# Phosphosite changes in mouse Ba/F3 cells expressing JAK2 V617F versus wild-type JAK2, unstimulated (rows 1–247 of 3464)

Ba/F3 mouse pro-B cells were engineered to express either wild-type JAK2 or the V617F mutant found in most myeloproliferative neoplasms. The mutation disrupts the autoinhibitory pseudokinase domain, so the kinase signals without cytokine. Both lines were compared without stimulation after TiO2 phosphopeptide enrichment.

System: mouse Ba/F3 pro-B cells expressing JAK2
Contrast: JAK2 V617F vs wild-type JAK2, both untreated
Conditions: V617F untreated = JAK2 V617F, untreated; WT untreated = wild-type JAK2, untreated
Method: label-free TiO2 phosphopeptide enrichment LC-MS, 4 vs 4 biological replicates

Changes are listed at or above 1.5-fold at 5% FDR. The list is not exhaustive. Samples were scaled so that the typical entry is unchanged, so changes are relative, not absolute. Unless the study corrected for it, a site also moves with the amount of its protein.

Of 10790 phosphorylation sites tested, 1809 were higher and 1655 lower in “V617F untreated” than in “WT untreated”.

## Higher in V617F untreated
Symbol,Site,Accession,Name,Fold change
Eif4g1,S708,Q6NZJ6,Eukaryotic translation initiation factor 4 gamma 1,130-fold
Ackr3,Y324,P56485,Atypical chemokine receptor 3,48-fold
Ddx27,S23,Q921N6,Probable ATP-dependent RNA helicase DDX27,44-fold
Zc3h11a,S743,Q6NZF1,Zinc finger CCCH domain-containing protein 11A,42-fold
Ddx27,S25,Q921N6,Probable ATP-dependent RNA helicase DDX27,34-fold
Hemgn,S158,Q9ERZ0,Hemogen,31-fold
Srrm2,S870,Q8BTI8,Serine/arginine repetitive matrix protein 2,27-fold
Rps6ka4,S347,Q9Z2B9,Ribosomal protein S6 kinase alpha-4,27-fold
Scaf11,S843,E9PZM7,SR-related CTD-associated factor 11,26-fold
Shank3,T1130 and/or S1134,Q4ACU6,SH3 and multiple ankyrin repeat domains protein 3,25-fold
Chd1,S1225,P40201,Chromodomain-helicase-DNA-binding protein 1,25-fold
Hemgn,S171,Q9ERZ0,Hemogen,23-fold
Mdc1,S591,Q5PSV9,Mediator of DNA damage checkpoint protein 1,23-fold
Dock10,S1257,Q8BZN6,Dedicator of cytokinesis protein 10,22-fold
Ppp6r1,T524,Q7TSI3,Serine/threonine-protein phosphatase 6 regulatory subunit 1,20-fold
Tcf3,S140,P15806,Transcription factor E2-alpha,19-fold
Rps6,S235,P62754,Small ribosomal subunit protein eS6,19-fold
Tjp2,S265,Q9Z0U1,Tight junction protein 2,19-fold
Cdk12,S342,Q14AX6,Cyclin-dependent kinase 12,18-fold
Npm1,S225,Q61937,Nucleophosmin,15-fold
Eif4ebp1,S64,Q60876,Eukaryotic translation initiation factor 4E-binding protein 1,15-fold
Srrm2,T831,Q8BTI8,Serine/arginine repetitive matrix protein 2,15-fold
Sqstm1,T271,Q64337,Sequestosome-1,15-fold
Top2a,S1328 and/or S1333,Q01320,DNA topoisomerase 2-alpha,15-fold
Wdhd1,S821,P59328,WD repeat and HMG-box DNA-binding protein 1,14-fold
Suds3,S39,Q8BR65,Sin3 histone deacetylase corepressor complex component SDS3,14-fold
Hemgn,S223,Q9ERZ0,Hemogen,14-fold
Sub1,S10,P11031,Activated RNA polymerase II transcriptional coactivator p15,13-fold
Rabgap1,S486,A2AWA9,Rab GTPase-activating protein 1,13-fold
Nudt5,S10,Q9JKX6,ADP-sugar pyrophosphatase,13-fold
Ncapd2,T1319,Q8K2Z4,Condensin complex subunit 1,12-fold
Aldoa,S36,P05064,Fructose-bisphosphate aldolase A,12-fold
Elac2,S815,Q80Y81,Zinc phosphodiesterase ELAC protein 2,11-fold
Srrm1,S702,Q52KI8,Serine/arginine repetitive matrix protein 1,11-fold
Cap1,S34,P40124,Adenylyl cyclase-associated protein 1,10-fold
Pheta2,S181,Q14B98,Sesquipedalian-2,10-fold
H2ax,S122,P27661,Histone H2AX,10-fold
Morc2a,S741,Q69ZX6,ATPase MORC2A,10-fold
Hemgn,S379,Q9ERZ0,Hemogen,10-fold
Shank3,S482,Q4ACU6,SH3 and multiple ankyrin repeat domains protein 3,10-fold
Rcsd1,T243,Q3UZA1,CapZ-interacting protein,9.9-fold
Srpra,S295,Q9DBG7,Signal recognition particle receptor subunit alpha,9.7-fold
Zc3h11a,S740,Q6NZF1,Zinc finger CCCH domain-containing protein 11A,9.6-fold
Xrn1,S1664,P97789,5'-3' exoribonuclease 1,9.5-fold
Srrm2,S1576,Q8BTI8,Serine/arginine repetitive matrix protein 2,9-fold
Shank3,S1159,Q4ACU6,SH3 and multiple ankyrin repeat domains protein 3,8.7-fold
Rfx5,S535,Q9JL61,DNA-binding protein Rfx5,8.7-fold
Brwd1,S1857,Q921C3,Bromodomain and WD repeat-containing protein 1,8.5-fold
Larp4b,T520,Q6A0A2,La-related protein 4B,8.5-fold
Cux1,S1204,H3BLS0,Homeobox protein cut-like 1,8.2-fold
Rps6,S236,P62754,Small ribosomal subunit protein eS6,8-fold
Rps6,S240,P62754,Small ribosomal subunit protein eS6,8-fold
Sf3b2,S330,Q3UJB0,Splicing factor 3B subunit 2,7.9-fold
Cers2,S341,Q924Z4,Ceramide synthase 2,7.8-fold
Spns3,T509,Q9D232,Protein spinster homolog 3,7.8-fold
Msh6,S62,P54276,DNA mismatch repair protein Msh6,7.7-fold
Larp1,S743,Q6ZQ58,La-related protein 1,7.7-fold
Fam83h,S904,Q148V8,Protein FAM83H,7.6-fold
Canx,S56,P35564,Calnexin,7.6-fold
Gtf2f1,T331,Q3THK3,General transcription factor IIF subunit 1,7.6-fold
Shank3,S1163,Q4ACU6,SH3 and multiple ankyrin repeat domains protein 3,7.5-fold
Slc4a7,S271,Q8BTY2,Anion exchange protein,7.4-fold

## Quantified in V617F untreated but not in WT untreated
Gene,Residue,Accession,Description,Replicates detected
Srrm2,T251,Q8BTI8,Serine/arginine repetitive matrix protein 2,4/4
Nucks1,S58,Q80XU3,Nuclear ubiquitous casein and cyclin-dependent kinase substrate 1,4/4
Cd2bp2,S196,Q9CWK3,CD2 antigen cytoplasmic tail-binding protein 2,4/4
Cdk12,S340 and/or S344,Q14AX6,Cyclin-dependent kinase 12,4/4
Nucks1,S79,Q80XU3,Nuclear ubiquitous casein and cyclin-dependent kinase substrate 1,4/4
Srrm1,S704,Q52KI8,Serine/arginine repetitive matrix protein 1,4/4
Sf3b1,T248,Q99NB9,Splicing factor 3B subunit 1,4/4
Prrc2c,S2646,Q3TLH4,Protein PRRC2C,4/4
Atrx,S1090,Q61687,Transcriptional regulator ATRX,4/4
Polr2a,T1912,P08775,DNA-directed RNA polymerase II subunit RPB1,4/4
Arglu1,S60,Q3UL36,Arginine and glutamate-rich protein 1,4/4
Pi4kb,S428,Q8BKC8,Phosphatidylinositol 4-kinase beta,4/4
Arglu1,S58,Q3UL36,Arginine and glutamate-rich protein 1,4/4
Cep170,S378,Q6A065,Centrosomal protein of 170 kDa,4/4
Bin1,S298,O08539,Myc box-dependent-interacting protein 1,4/4
Jmy,S134,Q9QXM1,Junction-mediating and -regulatory protein,4/4
Anln,S66,Q8K298,Anillin,4/4
Dhx8,S250 and/or S252 and/or S254,A2A4P0,ATP-dependent RNA helicase DHX8,4/4
Rps6ka4,S343,Q9Z2B9,Ribosomal protein S6 kinase alpha-4,4/4
Ssr1,S281,Q9CY50,Translocon-associated protein subunit alpha,4/4
Glyr1,S166,Q922P9,Cytokine-like nuclear factor N-PAC,4/4
Znf622,S145,Q91VY9,Cytoplasmic 60S subunit biogenesis factor ZNF622,4/4
Cwc25,S307 and/or S309,Q9DBF7,Pre-mRNA-splicing factor CWC25 homolog,4/4
Smarcc1,S800,P97496,SWI/SNF complex subunit SMARCC1,4/4
Anapc1,S901,P53995,Anaphase-promoting complex subunit 1,4/4
Ddx20,S472,Q9JJY4,Probable ATP-dependent RNA helicase DDX20,4/4
Mov10,S970,P23249,Putative helicase MOV-10,4/4
Morc2a,S737,Q69ZX6,ATPase MORC2A,4/4
Tardbp,S183,Q921F2,TAR DNA-binding protein 43,4/4
Tcf3,S135,P15806,Transcription factor E2-alpha,4/4
Srrm2,S505 and/or S507,Q8BTI8,Serine/arginine repetitive matrix protein 2,4/4
Bin1,S296,O08539,Myc box-dependent-interacting protein 1,4/4
Rest,S848,Q8VIG1,RE1-silencing transcription factor,4/4
Cipc,S215,Q8R0W1,CLOCK-interacting pacemaker,4/4
Cipc,S218,Q8R0W1,CLOCK-interacting pacemaker,4/4
Mecp2,S357 and/or S360,Q9Z2D6,Methyl-CpG-binding protein 2,4/4
Snip1,S145,Q8BIZ6,Smad nuclear-interacting protein 1,4/4
H1-3,T147,P43277,Histone H1.3,4/4
Psip1,S274,Q99JF8,PC4 and SFRS1-interacting protein,4/4
Sqstm1,S275,Q64337,Sequestosome-1,4/4
Pdxdc1,T720,Q99K01,Pyridoxal-dependent decarboxylase domain-containing protein 1,4/4
Src,S17,P05480,Proto-oncogene tyrosine-protein kinase Src,4/4
Ric1,T995,Q69ZJ7,Guanine nucleotide exchange factor subunit RIC1,4/4
Fmnl1,S184,Q9JL26,Formin-like protein 1,4/4
Eya3,T206,P97480,Protein phosphatase EYA3,4/4
Fnbp4,S791,Q6ZQ03,Formin-binding protein 4,4/4
Acin1,S583,Q9JIX8,Apoptotic chromatin condensation inducer in the nucleus,4/4
Baz1b,S158 and/or S161,Q9Z277,Tyrosine-protein kinase BAZ1B,4/4
Phf8,S932,Q80TJ7,Histone lysine demethylase PHF8,4/4
Tle4,S292,Q62441,Transducin-like enhancer protein 4,4/4
Ubap2l,S513,Q80X50,Ubiquitin-associated protein 2-like,4/4
Nup153,T695,E9Q3G8,Nuclear pore complex protein Nup153,4/4
Shank3,S890,Q4ACU6,SH3 and multiple ankyrin repeat domains protein 3,4/4
Nup98,T1771,Q6PFD9,Nuclear pore complex protein Nup98-Nup96,4/4
Ccdc86,S161,Q9JJ89,Coiled-coil domain-containing protein 86,4/4
Shank3,T912,Q4ACU6,SH3 and multiple ankyrin repeat domains protein 3,4/4
Dennd4a,S1196,E9Q8V6,DENN domain containing 4A,4/4
Zfc3h1,S658,B2RT41,"Zinc finger, C3H1-type containing",4/4
Sap130,S683,Q8BIH0,Histone deacetylase complex subunit SAP130,4/4
Mllt1,S284,Q9ERL0,Btk-PH-domain binding protein,4/4
Map3k1,S142,P53349,Mitogen-activated protein kinase kinase kinase 1,4/4
Huwe1,S3818,Q7TMY8,E3 ubiquitin-protein ligase HUWE1,4/4

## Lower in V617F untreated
Gene,Residue,Accession,Protein name,Fold change
Srrm2,S559,Q8BTI8,Serine/arginine repetitive matrix protein 2,74-fold
Prrc2c,S901,Q3TLH4,Protein PRRC2C,44-fold
Mcm4,T19,P49717,DNA replication licensing factor MCM4,43-fold
Cir1,S379,Q9DA19,Corepressor interacting with RBPJ 1,40-fold
Srrm2,S563,Q8BTI8,Serine/arginine repetitive matrix protein 2,39-fold
Srrm2,S757,Q8BTI8,Serine/arginine repetitive matrix protein 2,36-fold
Add1,S465,Q9QYC0,Alpha-adducin,33-fold
Srrm2,S2681,Q8BTI8,Serine/arginine repetitive matrix protein 2,32-fold
Mia3,S1765,Q8BI84,Transport and Golgi organization protein 1 homolog,31-fold
Hnrnpd,S82,Q60668,Heterogeneous nuclear ribonucleoprotein D0,30-fold
Trim28,S594,Q62318,Transcription intermediary factor 1-beta,30-fold
Cep170,S1155,Q6A065,Centrosomal protein of 170 kDa,29-fold
Gsr,S29,P47791,"Glutathione reductase, mitochondrial",28-fold
Srrm2,S762,Q8BTI8,Serine/arginine repetitive matrix protein 2,28-fold
Srrm2,S1647,Q8BTI8,Serine/arginine repetitive matrix protein 2,25-fold
Pml,T535,Q60953,Protein PML,22-fold
Srrm2,S1376,Q8BTI8,Serine/arginine repetitive matrix protein 2,21-fold
Incenp,S94,Q9WU62,Inner centromere protein,21-fold
Ndrg1,S364,Q62433,Protein NDRG1,19-fold
Map3k7,S432,Q62073,Mitogen-activated protein kinase kinase kinase 7,19-fold
Cbx1,S91,P83917,Chromobox protein homolog 1,19-fold
Snx17,S415,Q8BVL3,Sorting nexin-17,18-fold
Pdlim5,S228,Q8CI51,PDZ and LIM domain protein 5,17-fold
Srrm2,S759,Q8BTI8,Serine/arginine repetitive matrix protein 2,17-fold
Anp32a,T15,O35381,Acidic leucine-rich nuclear phosphoprotein 32 family member A,16-fold
Arhgap6,S718,O54834,Rho GTPase-activating protein 6,15-fold
Glcci1,S98,Q8K3I9,Glucocorticoid-induced transcript 1 protein,14-fold
Srrm2,S869,Q8BTI8,Serine/arginine repetitive matrix protein 2,13-fold
Ncor1,S1292,Q60974,Nuclear receptor corepressor 1,12-fold
Srrm2,S231,Q8BTI8,Serine/arginine repetitive matrix protein 2,12-fold
Tbc1d1,S621,Q60949,TBC1 domain family member 1,11-fold
Zhx1,S648,P70121,Zinc fingers and homeoboxes protein 1,11-fold
Pin4,S19,Q9CWW6,Peptidyl-prolyl cis-trans isomerase NIMA-interacting 4,11-fold
Mast3,S1217,Q3U214,Microtubule-associated serine/threonine-protein kinase 3,11-fold
Ice1,S1820,E9Q286,Little elongation complex subunit 1,11-fold
Rhbdf2,S60,Q80WQ6,Inactive rhomboid protein 2,10-fold
Ppig,S411,A2AR02,Peptidyl-prolyl cis-trans isomerase G,10-fold
Fnbp4,S507,Q6ZQ03,Formin-binding protein 4,10-fold
Rasa3,S833,Q60790,Ras GTPase-activating protein 3,10-fold
Srrm1,S664,Q52KI8,Serine/arginine repetitive matrix protein 1,10-fold
Zc3h4,S92,Q6ZPZ3,Zinc finger CCCH domain-containing protein 4,9.9-fold
Trim25,S424,Q61510,E3 ubiquitin/ISG15 ligase TRIM25,9.8-fold
Zc3h4,S94,Q6ZPZ3,Zinc finger CCCH domain-containing protein 4,9.7-fold
Gtf2f1,S433,Q3THK3,General transcription factor IIF subunit 1,9.5-fold
Ppp1r9b,S192,Q6R891,Neurabin-2,8.6-fold
Usp6nl,S413,Q80XC3,USP6 N-terminal-like protein,8.6-fold
Dpf2,S244,Q61103,Zinc finger protein ubi-d4,8.5-fold
Atrx,S956,Q61687,Transcriptional regulator ATRX,8-fold
Rbbp6,S749 and/or S751,P97868,E3 ubiquitin-protein ligase RBBP6,7.8-fold
Mast3,S157,Q3U214,Microtubule-associated serine/threonine-protein kinase 3,7.7-fold
Dpf2,T248,Q61103,Zinc finger protein ubi-d4,7.6-fold
Ppig,S413,A2AR02,Peptidyl-prolyl cis-trans isomerase G,7.5-fold
Plekha2,S401,Q9ERS5,Pleckstrin homology domain-containing family A member 2,7.4-fold
Sh3kbp1,S274,Q8R550,SH3 domain-containing kinase-binding protein 1,7.4-fold
Sh3kbp1,S631,Q8R550,SH3 domain-containing kinase-binding protein 1,7.4-fold
C2cd5,S661,Q7TPS5,C2 domain-containing protein 5,7-fold
Rbmx2,S225,Q8R0F5,"RNA-binding motif protein, X-linked 2",6.9-fold
Cdk13,S341 and/or S343,Q69ZA1,Cyclin-dependent kinase 13,6.8-fold
Srrm2,S1457,Q8BTI8,Serine/arginine repetitive matrix protein 2,6.7-fold
Ctr9,S943,Q62018,RNA polymerase-associated protein CTR9 homolog,6.7-fold
Faf1,S269,P54731,FAS-associated factor 1,6.5-fold

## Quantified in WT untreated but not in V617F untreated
Gene name,Site,Protein id,Protein,Replicates detected
Prpf38a,S279 and/or S281,Q4FK66,Pre-mRNA-splicing factor 38A,4/4
Cdk9,T186,Q99J95,Cyclin-dependent kinase 9,4/4
Dkc1,S508,Q9ESX5,H/ACA ribonucleoprotein complex subunit DKC1,4/4
Cwc22,S38,Q8C5N3,Pre-mRNA-splicing factor CWC22 homolog,4/4
Ncoa5,S9,Q91W39,Nuclear receptor coactivator 5,4/4
Srrm2,S875,Q8BTI8,Serine/arginine repetitive matrix protein 2,4/4
Prpf31,S439 and/or T440,Q8CCF0,U4/U6 small nuclear ribonucleoprotein Prp31,4/4
Tm9sf5,S519,A2AFI6,Transmembrane 9 superfamily member,4/4
Larp1,S299,Q6ZQ58,La-related protein 1,4/4
Srrm2,S884,Q8BTI8,Serine/arginine repetitive matrix protein 2,4/4
Frmd8,S20,Q3UFK8,FERM domain-containing protein 8,4/4
Cdkn2aip,S262,Q8BI72,CDKN2A-interacting protein,4/4
Med1,S1449,Q925J9,Mediator of RNA polymerase II transcription subunit 1,4/4
Prp4k,S62,Q61136,Serine/threonine-protein kinase PRP4 homolog,4/4
Fam83h,S513,Q148V8,Protein FAM83H,4/4
Bod1l,S2920,E9Q6J5,Biorientation of chromosomes in cell division protein 1-like 1,4/4
Tmc8,S669,Q7TN58,Transmembrane channel-like protein 8,4/4
Bclaf3,S410,A2AG58,BCLAF1 and THRAP3 family member 3,4/4
Phrf1,S1190,A6H619,PHD and RING finger domain-containing protein 1,4/4
Prp4k,S61,Q61136,Serine/threonine-protein kinase PRP4 homolog,4/4
Polr2a,S1882,P08775,DNA-directed RNA polymerase II subunit RPB1,4/4
Baz1b,S189,Q9Z277,Tyrosine-protein kinase BAZ1B,4/4
Cep170,S1195 and/or S1200,Q6A065,Centrosomal protein of 170 kDa,4/4
Fam117a,S412,Q7TNF9,Protein FAM117A,4/4
Arhgef2,S939,Q60875,Rho guanine nucleotide exchange factor 2,4/4
Abi1,S231,Q8CBW3,Abl interactor 1,4/4
Kif13a,S1600,Q9EQW7,Kinesin-like protein KIF13A,4/4
Kmt2b,S866,O08550,Histone-lysine N-methyltransferase 2B,4/4
Nfatc2,S245,Q60591,"Nuclear factor of activated T-cells, cytoplasmic 2",4/4
Dhx57,S301,Q6P5D3,Putative ATP-dependent RNA helicase DHX57,4/4
E2f6,S254,O54917,Transcription factor E2F6,4/4
Hnrnpu,S3,Q8VEK3,Heterogeneous nuclear ribonucleoprotein U,4/4
Rrp8,S105,Q9DB85,Ribosomal RNA-processing protein 8,4/4
Fam219b,S125 and/or S127,Q14DQ1,Protein FAM219B,4/4
Tlk1,S134,Q8C0V0,Serine/threonine-protein kinase tousled-like 1,4/4
Ddx23,S106,D3Z0M9,Probable ATP-dependent RNA helicase DDX23,4/4
Brip1,S956,Q5SXJ3,Fanconi anemia group J protein homolog,4/4
Tle1,S284,Q62440,Transducin-like enhancer protein 1,4/4
Foxo3,S283,Q9WVH4,Forkhead box protein O3,4/4
Myo9b,S1956,Q9QY06,Unconventional myosin-IXb,4/4
Mllt6,S411,B1AR09,"Myeloid/lymphoid or mixed-lineage leukemia; translocated to, 6",4/4
Tnks1bp1,S1611 and/or S1612,P58871,182 kDa tankyrase-1-binding protein,4/4
Prrc2c,S102,Q3TLH4,Protein PRRC2C,4/4
Nfil3,S275,O08750,Nuclear factor interleukin-3-regulated protein,4/4
Mast3,S1229,Q3U214,Microtubule-associated serine/threonine-protein kinase 3,4/4
Aff1,S1096,O88573,AF4/FMR2 family member 1,4/4
Adcy7,T513 and/or S516,P51829,Adenylate cyclase type 7,4/4
Tjp2,S430,Q9Z0U1,Tight junction protein 2,4/4
Dock11,S157,A2AF47,Dedicator of cytokinesis protein 11,4/4
Tmcc1,S410,Q69ZZ6,Transmembrane and coiled-coil domains protein 1,4/4
Spats2,S472,Q8K1N4,Spermatogenesis-associated serine-rich protein 2,4/4
Phc3,S269,Q8CHP6,Polyhomeotic-like protein 3,4/4
Kif5b,S945,Q61768,Kinesin-1 heavy chain,4/4
Ccdc86,S18,Q9JJ89,Coiled-coil domain-containing protein 86,4/4
Ddx21,S155,Q9JIK5,Nucleolar RNA helicase 2,4/4
Phip,S1457,Q8VDD9,PH-interacting protein,4/4
Rab44,S400,Q8CB87,Ras-related protein Rab-44,4/4
Psmd11,S14,Q8BG32,26S proteasome non-ATPase regulatory subunit 11,4/4
Atxn2l,S562,Q7TQH0,Ataxin-2-like protein,4/4
Ddx24,T856,Q9ESV0,ATP-dependent RNA helicase DDX24,4/4
Zfp646,S521,Q6NV66,Zinc finger protein 646,4/4
Dock2,S1782,Q8C3J5,Dedicator of cytokinesis protein 2,4/4

Sites on the mTOR and ERK pathways are higher in the mutant cells, including Rps6 S235, Eif4ebp1 S64 and Rps6ka4 S347, along with several Hemogen sites. Many Srrm2 sites shift in both directions, in line with the study's focus on mRNA-processing proteins. The two genotypes are separately transduced lines, so some differences may stem from the lines rather than the mutation.